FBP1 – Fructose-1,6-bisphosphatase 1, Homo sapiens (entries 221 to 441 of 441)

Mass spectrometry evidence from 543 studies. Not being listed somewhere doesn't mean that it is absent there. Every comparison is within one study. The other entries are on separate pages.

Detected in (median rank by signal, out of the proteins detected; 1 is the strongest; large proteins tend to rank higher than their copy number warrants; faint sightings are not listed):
Caco-2 cells (Homo sapiens with Severe acute respiratory syndrome coronavirus 2) | rank 2400 of 5200 (1 study)
KM12L4a cells | rank 2400 of 5600 (1 study)
SK-BR-3 cells | rank 2500 of 5700 (2 studies, 1400 to 3500)
RERF-LC-KJ cells | rank 1900 of 3300 (1 study)
peripheral blood AML blasts | rank 2500 of 5500 (1 study)
THP-1 cells (Homo sapiens with Semliki Forest virus) | rank 2400 of 4900 (1 study)
SKM-1 cells | rank 2700 of 6000 (1 study)
pelvis bone marrow | rank 2600 of 5500 (1 study)
leukemic stem/progenitor cells | rank 3200 of 7800 (1 study)
1321N1 cells | rank 3800 of 11000 (1 study)
H441 cells | rank 3200 of 7700 (2 studies, 2700 to 3600)
heart left ventricle | rank 2700 of 5500 (1 study)
oral squamous cell carcinoma | rank 2500 of 4600 (1 study)
ML-2 cells | rank 2800 of 5800 (1 study)
ovarian carcinoma | rank 2400 of 4400 (1 study)
mitral valve | rank 2000 of 3000 (1 study)
LS180 cells | rank 3900 of 11000 (1 study)
3D bone model | rank 2200 of 3300 (1 study)
femoral artery | rank 2300 of 3600 (1 study)
stem cell-derived cardiomyocyte aggregates | rank 2400 of 4000 (1 study)
MOLM-13 cells | rank 3300 of 7600 (2 studies, 2300 to 4300)
synovial fibroblasts | rank 3000 of 6000 (1 study)
pancreatic cancer cells | rank 3100 of 6300 (1 study)
high-grade glioma | rank 2700 of 4600 (1 study)
brainstem | rank 2500 of 4000 (1 study)
thoracic aorta | rank 3300 of 6800 (1 study)
bronchial epithelial cells | rank 2500 of 3700 (1 study)
chronic lymphocytic leukemia cells | rank 2400 of 3600 (2 studies, 2000 to 2900)
glioblastoma | rank 2700 of 4300 (2 studies, 1600 to 3800)
craniopharyngioma | rank 2500 of 3600 (1 study)
KM12 cells | rank 2800 of 4300 (1 study)
luminal progenitor cells | rank 3300 of 5800 (1 study)
MM.1S cells | rank 3700 of 6800 (3 studies, 1500 to 5200)
vertebra bone marrow | rank 3300 of 5400 (1 study)
KG-1 cells | rank 3500 of 6000 (1 study)
MDA-MB-468 cells | rank 4500 of 8800 (2 studies, 3600 to 5300)
MM6 cells | rank 3700 of 5900 (1 study)
tonsil | rank 3500 of 5000 (1 study)
cerebral organoids | rank 4000 of 6100 (1 study)
testis | rank 3900 of 5700 (1 study)
LM2 cells | rank 4500 of 7400 (1 study)
LS1034 cells | rank 4700 of 7900 (1 study)
embryonic stem cells | rank 4600 of 7100 (2 studies, 4400 to 4800)
SNU-C5 cells | rank 5100 of 8000 (1 study)
SNU-C5 cells (Homo sapiens with Escherichia coli) | rank 5500 of 9100 (1 study)
SW1463 cells | rank 5500 of 8600 (1 study)
Mast97 cells | rank 5600 of 8700 (1 study)
induced pluripotent stem cells | rank 5800 of 8700 (2 studies, 5400 to 6200)
prefrontal cortex | rank 5900 of 8500 (1 study)
Huh7 cells | rank 7400 of 11000 (1 study)

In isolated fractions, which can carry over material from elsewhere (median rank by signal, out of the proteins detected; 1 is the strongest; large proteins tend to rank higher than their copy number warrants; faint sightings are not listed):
monocyte-derived macrophages, culture medium | rank 8 of 930 (1 study)
MCF-7 cells, culture medium | rank 10 of 580 (1 study)
liver, S9 fraction | rank 22 of 850 (1 study)
primary hepatocytes, culture medium | rank 30 of 870 (1 study)
liver, mitochondria | rank 33 of 480 (1 study)
liver, RIPA-soluble fraction | rank 85 of 2200 (1 study)
bronchoalveolar lavage fluid, depleted of abundant proteins | rank 72 of 1200 (2 studies, 40 to 100)
MCF7 cells, cytosol | rank 74 of 810 (1 study)
seminal plasma, extracellular vesicles | rank 140 of 2200 (1 study)
lung, soluble fraction | rank 150 of 2300 (1 study)
gastric mucus, mucus | rank 110 of 970 (1 study)
liver, microsomes | rank 220 of 3800 (1 study)
liver, low-speed pellet | rank 220 of 3600 (1 study)
blood, depleted of abundant proteins | rank 100 of 710 (1 study)
MCF-7 cells, extracellular vesicles | rank 180 of 2100 (3 studies, 120 to 400)
glomerulus, cellular fraction | rank 190 of 2300 (1 study)
blood serum, depleted of abundant proteins | rank 120 of 710 (2 studies, 55 to 200)
786-O cells, extracellular vesicles | rank 130 of 690 (1 study)
liver, RIPA-insoluble fraction | rank 200 of 1600 (1 study)
urine, extracellular vesicles | rank 230 of 1600 (8 studies, middle half 170 to 300)
glomerulus, extracellular matrix-enriched fraction | rank 220 of 1100 (1 study)
HaCaT cells, culture medium | rank 210 of 890 (2 studies, 130 to 280)
AsPC-1 cells, culture medium | rank 260 of 1300 (1 study)
amniotic fluid, extracellular vesicles | rank 520 of 4100 (2 studies, 420 to 620)
HT-29 cells, culture medium | rank 410 of 2200 (1 study)
kidney tubulointerstitium, cellular fraction | rank 440 of 2000 (1 study)
neutrophils, cytosol | rank 400 of 1500 (1 study)
hippocampus, lysis buffer extract | rank 720 of 4300 (1 study)
COLO 205 cells, culture medium | rank 600 of 2200 (1 study)
MDA-MB-231 cells, cytosol | rank 880 of 4200 (1 study)
LS1034 cells, culture medium | rank 1200 of 5700 (1 study)

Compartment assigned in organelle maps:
cytosol | HaCaT cells

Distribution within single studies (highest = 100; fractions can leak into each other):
breast cancer cell lines 100, prostate cancer cell lines 74, large intestine cancer cell lines 72, pancreas cancer cell lines 63, down to thyroid cancer cells 17
ABC-1 cells 100, RERF-LC-KJ cells 7
MCF7 cells 100, LCC2 cells 59, SK-BR-3 cells 57, HCC70 cells 39, down to BT-549 cells 16
MCF7 cells 100, HCC1419 cells 28, T47D cells 26, CAL-51 cells 16, down to HCC1143 cells 10
SUM185PE cells 100, HCC1937 cells 50, MDA-MB-231 cells 17, MDA-MB-468 cells 16, down to MDA-MB-453 cells 11
hepatocytes 100, Kupffer cells 9
HT-29 cells 100, induced pluripotent stem cells 4, RKO cells 3
MCF7 cells 100, HCC1937 cells 52, T47D cells 51, MDA-MB-415 cells 46, down to BT-20 cells 2
OCI-AML3 cells 100, MM1 cells 72, MV4-11 cells 67, OCI-AML2 cells 42, down to OCI-AML5 cells 6
COG-LL-402h cells 100, COG-LL-319h cells 53, Kasumi-2 cells 38, LC4-1 cells 37, down to REH cells 3
lung alveoli 100, mature scar 38, fibroblastic foci 31
stromal vascular fraction 100, adipocytes 96, white adipose tissue 41
MCF7 cells 100, NCI-H1975 cells 1
colorectal cancer cell lines culture medium 100, cancer-associated fibroblasts culture medium 41, lung cancer cell lines culture medium 35, pancreatic cancer cell lines culture medium 33
AsPC-1 cells 100, HPAC cells 33, Panc 10.05 cells 26, SW1990 cells 1
MCF7 cells 100, K562 cells 1, RKO cells 1, LNCaP cells 1, down to A549 cells 1
NCI-H1437 cells culture medium 100, NCI-H23 cells culture medium 11, NCI-H1975 cells culture medium 5
CaOV3 cells 100
NOMO-1 cells 100
terminal ileum 100, proximal colon 3, distal colon 3

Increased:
Alzheimer's disease vs age-matched controls [angular gyrus of human brain, sarkosyl-insoluble fraction]: 1.6x (n=44)
COVID-19 patients vs healthy controls [high-abundance-protein-depleted serum from adult humans]: 1.5x (n=7)
c9+FTLD-TDP vs healthy control [brain tissue from human donors]: 1.8x (n=10)
SARS-CoV-2 infection (24 h) vs mock [human Calu-3 cells]: 2x (n=3)
tazemetostat vs DMSO, wild-type HIV-1 infection [human CD4+ T cells infected in vitro with wild-type HIV-1]: 2.1x (n=6)
embryoid body differentiation vs undifferentiated stem cells [embryoid bodies differentiated from human HS980 embryonic stem cells vs human HS980 embryonic stem cells]: 3.1x (n=3)
Barrett's esophagus vs normal esophagus [esophageal biopsies from humans]: 12x (n=5)
Alzheimer's disease (Braak 4-6) vs non-demented controls (Braak 0-3) [frontal cortex tissue homogenates from human donors]: 1.9x (n=30)
cerebral amyloid angiopathy vs non-demented controls (Braak 0-3) [frontal cortex tissue homogenates from human donors]: 2.8x (n=5)
ATRA (10 µM, 72 h) vs no ATRA, wild type [human HL-60 cells]: 3.4x (n=2)
sodium butyrate (0.5 mM, 5 days) vs undifferentiated [human HL-60 clone 15 cells]: 1.9x (n=4)
sodium butyrate plus IL-5 (5 days) vs undifferentiated [human HL-60 clone 15 cells]: 1.9x (n=4)
25 µM mitragynine (24 h) vs DMSO vehicle [human HT-29 colorectal adenocarcinoma cells]: 1.8x (n=5)
induced hepatocytes vs iPSCs, both control [induced hepatocytes differentiated from human iPSCs in culture vs human induced pluripotent stem cells]: quantified only in iHep control (n=5)
iPSC 201B7 vs parental dermal fibroblasts [human induced pluripotent stem cells 201B7 vs human dermal fibroblasts HDF1388 in culture]: quantified only in iPSC (n=3)
pro-fibrotic conditions (no bFGF, higher seeding density) vs control (bFGF) [decellularized extracellular matrix deposited by iPSC-derived cardiac fibroblasts]: 4.2x (n=3)
day 60 vs day 5 of maturation, wild type [human iPSC-derived cardiomyocytes]: 4.9x (n=3)
day 21 of differentiation vs day 0 iPSCs [human Ff-I01 iPSCs differentiated into hepatocyte-like cells in 2D culture]: 2x (n=3)
apical-out suspension culture vs Matrigel culture, both in differentiation medium for 6 days [human jejunal enteroids derived from adult stem cells]: 2x (n=4)
hepatocellular carcinoma vs intrahepatic cholangiocarcinoma on normal liver [fresh-frozen tumour tissue from patients with liver or bile duct cancers]: 4.6x (n=6)
recurrence vs non-recurrence of hepatocellular carcinoma [distant normal liver tissue (>5 cm from tumour edge) of hepatocellular carcinoma patients]: 1.7x (n=3)
classical Hodgkin lymphoma cells vs germinal centre B cells [laser-microdissected cells from FFPE lymph node tissue of a patient with composite lymphoma]: 3.4x (n=4, technical repeats)
classical Hodgkin lymphoma cells vs small lymphocytic lymphoma cells [laser-microdissected cells from FFPE lymph node tissue of a patient with composite lymphoma]: 2.3x (n=4, technical repeats)
M1 macrophages vs monocytes [monocyte-derived myeloid cells from healthy human blood donors vs monocytes from healthy human blood donors]: 5.5x (n=3)
M2 macrophages vs monocytes [monocyte-derived myeloid cells from healthy human blood donors vs monocytes from healthy human blood donors]: 5x (n=3)
M2a vs M1 polarization, both in 2D culture [human macrophages cultured on type I collagen]: 2.1x (n=2)
co-culture with neural progenitor cells vs spheroids alone [human MCF-7 breast cancer cells FACS-sorted from 3D spheroids]: 2.6x (n=4)
STARD7 shRNA knockdown vs control shRNA [human MCF7 breast cancer cells]: 1.8x (n=3)
long-term estrogen-deprived (LTED) vs parental, both serum-starved and unstimulated [human MCF7 breast cancer cells]: 2x (n=3)
tamoxifen-resistant (TAMR) vs parental, both serum-starved and unstimulated [human MCF7 breast cancer cells]: 4.3x (n=3)
long-term estrogen-deprived (LTED) cells in their own estrogen-free medium vs parental cells in normal medium [human MCF7 breast cancer cells]: 2.8x (n=3)
tamoxifen-resistant (TAMR) cells with 4-hydroxytamoxifen vs parental cells in normal medium [human MCF7 breast cancer cells]: 4.8x (n=3)
long-term estrogen deprivation vs parental regular medium [human MCF7 breast cancer cells]: 3x (n=3)
MDA-MB-231 triple-negative breast cancer cells vs non-tumorigenic MCF-10A cells [human MDA-MB-231 breast cancer cells vs human MCF-10A breast epithelial cells]: 16x (n=9)
10 nM crenolanib plus 50 nM HPI-1 vs DMSO control [extracellular vesicles secreted by human MOLM-14 acute myeloid leukemia cells]: 1.4x (n=3)
M1 polarization (LPS + IFN-gamma) vs M2 polarization (IL-4 + IL-13) [in vitro polarized macrophages derived from blood monocytes of healthy donors]: 3.9x (n=3)
CAF-induced MDSC vs immature dendritic cells [monocyte-derived myeloid cells from healthy human blood donors]: 6.3x (n=3)
EZH2 inhibitor vs DMSO [human OCI-Ly18 diffuse large B cell lymphoma cells]: 1.5x (n=4)
day 59 duct-like organoids vs day 13 pancreatic progenitors [pancreatic cells differentiated in vitro from human embryonic stem cell line HUES8]: 3.6x (n=3)
long-term zinc treatment vs untreated [human PC-3 prostate cancer cells]: 2x (n=3)
PC3 prostate cancer cells vs benign RWPE-1 cells, both in MEM [human PC3 prostate cancer cells vs human RWPE-1 benign prostate epithelial cells]: 9.5x (n=3)
JNJ-64619178 plus indisulam (96 h) vs DMSO [human PSN1 pancreatic cancer cells]: 1.6x (n=8)
CTCF degradation by IAA (48 h) vs untreated [human SEM B-cell acute lymphoblastic leukemia cells carrying an auxin-inducible degron on CTCF]: 1.4x (n=3)
10 µM TBBPS vs DMSO (8 days) [in vitro differentiated human SGBS adipocytes]: 1.7x (n=4)
10 µM TCBPS vs DMSO (8 days) [in vitro differentiated human SGBS adipocytes]: 1.8x (n=4)
primary ciliary dyskinesia vs cystic fibrosis before therapy [sputum of adults and adolescents]: 5.8x (n=29)
primary ciliary dyskinesia vs cystic fibrosis on elexacaftor/tezacaftor/ivacaftor therapy [sputum of adults and adolescents]: 3x (n=29)
PMA-differentiated M0 macrophages vs undifferentiated THP-1 monocytes [PMA-differentiated human THP-1 macrophages vs human THP-1 cells]: 7.2x (n=3)

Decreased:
term vs second trimester gestation [extracellular vesicles isolated from human amniotic fluid]: 2.1x (n=6)
EBV infection (4 days) vs uninfected [primary B cells isolated from human peripheral blood and cultured]: 3.9x (n=3)
EBV infection (7 days) vs uninfected [primary B cells isolated from human peripheral blood and cultured]: 4.1x (n=3)
EBV infection (14 days) vs uninfected [primary B cells isolated from human peripheral blood and cultured]: 3.5x (n=3)
EBV infection (28 days) vs uninfected [primary B cells isolated from human peripheral blood and cultured]: 3x (n=3)
ARDS vs healthy control [sorted CD14++CD16- classical blood monocytes of adults]: 3.4x (n=4)
alpha variant SARS-CoV-2 (3 days) vs not infected [human Calu-3 lung adenocarcinoma cells]: 1.3x (n=3)
alpha variant SARS-CoV-2 (7 days) vs not infected [human Calu-3 lung adenocarcinoma cells]: 1.5x (n=3)
atheromatous plaque vs healthy artery [human carotid artery tissue]: quantified only in Healthy (n=5)
96 h after BCR stimulation vs before stimulation [primary chronic lymphocytic leukemia B cells from peripheral blood of patients, cultured ex vivo]: 1.9x (n=6)
interferon gamma (600 ng/ml, 48 h) vs DMSO vehicle control [colorectal cancer patient-derived organoid cells expanded in culture]: 2.2x (n=3)
3D bioreactor vs 2D plate culture, supermeres [conditioned medium of human DiFi colorectal cancer cells]: 2.9x (n=3)
PNPLA3-I148M vs wild-type PNPLA3 [human Hep3B hepatoma cells with endogenous PNPLA3 (HiBiT-tagged)]: 1.4x (n=8)
serum-free substitute vs fetal bovine serum at seeding, 1 week culture [3D spheroids of primary human hepatocytes]: 1.7x (n=4)
ulcer edge vs paired non-involved tissue [ileal biopsies from patients with Crohn's disease]: 1.8x (n=8)
Ngn2-induced neurons (18 days) vs hiPSCs [human hiPSC-derived Ngn2-induced neurons vs human hiPSCs]: 49x (n=2)
day 7 of neuronal induction vs undifferentiated iPSCs [human iPSC-derived cells carrying doxycycline-inducible NGN2, cultured feeder-free]: quantified only in iPSC (n=3)
day 14 of neuronal induction vs undifferentiated iPSCs [human iPSC-derived cells carrying doxycycline-inducible NGN2, cultured feeder-free]: quantified only in iPSC (n=3)
passage 0 vs day 17 of differentiation [human induced pluripotent stem cells differentiated into keratinocytes in culture]: quantified only in Day 17 (n=5)
IFNγ plus LPS (48 h) vs untreated [macrophages differentiated from human induced pluripotent stem cells]: 1.5x (n=3)
day 4 of differentiation vs day 0 iPSCs [human Ff-I01 iPSCs differentiated into hepatocyte-like cells in 2D culture]: 13x (n=2)
day 7 of differentiation vs day 0 iPSCs [human Ff-I01 iPSCs differentiated into hepatocyte-like cells in 2D culture]: 24x (n=3)
day 9 of differentiation vs day 0 iPSCs [human Ff-I01 iPSCs differentiated into hepatocyte-like cells in 2D culture]: 22x (n=3)
day 11 of differentiation vs day 0 iPSCs [human Ff-I01 iPSCs differentiated into hepatocyte-like cells in 2D culture]: 18x (n=3)
day 13 of differentiation vs day 0 iPSCs [human Ff-I01 iPSCs differentiated into hepatocyte-like cells in 2D culture]: 5.7x (n=3)
chromophobe renal cell carcinoma tumour vs adjacent healthy kidney tissue [adjacent non-tumour kidney tissue from patients with chromophobe renal cell carcinoma]: 16x (n=10)
T-cell-mediated rejection vs stable graft function control [formalin-fixed paraffin-embedded kidney transplant biopsies from patients]: 3.2x (n=5, technical repeats)
polyomavirus BK nephropathy vs stable graft function control [formalin-fixed paraffin-embedded kidney transplant biopsies from patients]: 5.1x (n=5, technical repeats)
diabetic kidney disease vs non-diseased kidney [formalin-fixed paraffin-embedded kidney explant tissue from humans]: 1.7x (n=5)
hepatocellular carcinoma tumor vs adjacent non-tumor tissue [liver tissue from patients with hepatocellular carcinoma]: 5.6x (n=124)
lymphocyte-rich hepatocellular carcinoma vs adjacent normal tissue [formalin-fixed paraffin-embedded liver tissue from patients with hepatocellular carcinoma]: 2.5x (n=13)
hepatocellular carcinoma tumor vs adjacent non-tumorous liver [immune cell-depleted cell pellets (tumor, hepatocyte and stromal cells) from liver tissue of patients with hepatocellular carcinoma]: 5.3x (n=29)
severe alcohol-related hepatitis vs healthy liver [RIPA-soluble protein fraction of human liver tissue]: 2.2x (n=11)
severe alcohol-related hepatitis vs alcohol-related cirrhosis [RIPA-soluble protein fraction of human liver tissue]: 1.7x (n=12)
severe alcohol-related hepatitis vs healthy liver [RIPA-insoluble protein fraction of human liver tissue]: 1.7x (n=11)
lung tumor vs normal tumor-adjacent tissue [lung tissue of non-small cell lung cancer patients]: 2.4x (n=25)
fibrotic uninvolved airways vs non-fibrotic control airways [airway cells laser-microdissected from human lung tissue sections]: 2x (n=6)
fibrotic honeycomb airways vs non-fibrotic control airways [airway cells laser-microdissected from human lung tissue sections]: 1.9x (n=6)
squamous cell carcinoma vs adenocarcinoma [early-stage non-small cell lung cancer tumours]: 1.9x (n=32)
large cell neuroendocrine carcinoma vs adenocarcinoma [early-stage non-small cell lung cancer tumours]: 1.7x (n=10)
human plasma-like medium vs conventional DMEM, both in 2D culture [human MCF-7 breast cancer cells]: 1.8x (n=4)
M2a (M-CSF, then IL-4 and IL-13) vs M1 (GM-CSF, then LPS and IFN-γ) [primary human monocyte-derived macrophages differentiated in vitro from blood CD14+ monocytes]: 6.3x (n=4)
M2c (M-CSF, then IL-10) vs M1 (GM-CSF, then LPS and IFN-γ) [primary human monocyte-derived macrophages differentiated in vitro from blood CD14+ monocytes]: 7.1x (n=4)
TGF-beta (24 h) vs unstimulated [human NCI-H1975 lung carcinoma cells]: 2x (n=3)
severe COVID-19 vs healthy [cytosol of blood neutrophils from people]: quantified only in healthy (n=4)
ALAS1 sgRNA vs scrambled sgRNA, 4 days after doxycycline [human OCI-AML3 acute myeloid leukemia cells with doxycycline-induced sgRNA expression]: 1.6x (n=4)
acinar cell carcinoma vs normal [formalin-fixed paraffin-embedded pancreas tissue from people]: 2.6x (n=9)
pancreatoblastoma vs normal [formalin-fixed paraffin-embedded pancreas tissue from people]: 7.9x (n=9)
pancreatoblastoma vs acinar cell carcinoma [formalin-fixed paraffin-embedded pancreas tissue from people]: 3.1x (n=10)
signet ring carcinoma cells vs non-cancerous epithelial cells [laser-microdissected cells from formalin-fixed prostate tissue of a patient with signet ring cell carcinoma]: 5.8x (n=3)
48 h after enzymatic dissociation vs undissociated monolayer [human induced pluripotent stem cell-derived retinal pigment epithelium monolayers]: 1.6x (n=3)
periprosthetic joint infection vs non-infectious arthroplasty failure [sonicate fluid from arthroplasty components removed at revision surgery from people]: 3.8x (n=24)
PMA (24 h) vs untreated, in CAPN2 knockout cells [human CAPN2-knockout THP-1 cells]: 1.8x (n=4)
2% DMSO vs N2B27 medium without DMSO [human naive pluripotent stem cells differentiated in 2D culture toward trophectoderm]: 2.9x
CKD stage 5 vs healthy controls [urine of adult people]: 18x (n=6)
CKD stage 5 vs CKD stage 1 [urine of adult people]: 12x (n=9)

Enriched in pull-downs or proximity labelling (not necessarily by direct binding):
MSLN immunoprecipitation in wild-type vs MSLN knockout cells [anti-mesothelin immunoprecipitates from human NOMO-1 acute myeloid leukemia cells]: 2.5x (n=5)

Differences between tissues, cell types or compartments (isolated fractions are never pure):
immune-enriched vs tumor-enriched cellular neighborhood [archival FFPE triple-negative breast cancer tissue, laser-microdissected cellular neighborhoods]: 19x higher (n=4)
nucleus vs cytosol, resting cells [Homo sapiens CD4+ T cells]: 7.1x lower (n=3)
membrane/organelle fraction vs cytosol, resting cells [Homo sapiens CD4+ T cells]: 3.8x lower (n=3)
exomeres vs extracellular vesicle pellet, 2D culture [conditioned medium of human DiFi colorectal cancer cells]: quantified only in Exomere 2D (n=3)
supermeres vs extracellular vesicle pellet, 2D culture [conditioned medium of human DiFi colorectal cancer cells]: quantified only in Supermere 2D (n=3)
fibroblastic focus vs adjacent alveoli [Homo sapiens]: 3.2x lower (n=6)
fibroblastic foci vs IPF alveoli [laser-capture microdissected formalin-fixed lung tissue from humans]: 2.9x lower (n=12)
HT-29 cells vs iPSCs [Homo sapiens]: 25x higher (n=3)
liver sinusoidal endothelial cells vs hepatocytes [Homo sapiens]: quantified only in Hepatocytes (n=3)
MCF-7 vs HEK293 cells [Homo sapiens]: 140x higher (n=3)
monocytes vs CD8+ T cells [Homo sapiens]: 5.4x higher (n=4)
islets vs exocrine tissue, non-pregnant [Homo sapiens]: 3.4x lower (n=6)
regulatory T cells vs conventional CD4+ T cells [Homo sapiens]: 2.6x lower (n=3)
whole adipose tissue vs stromal vascular fraction [Homo sapiens]: 2.1x lower (n=7)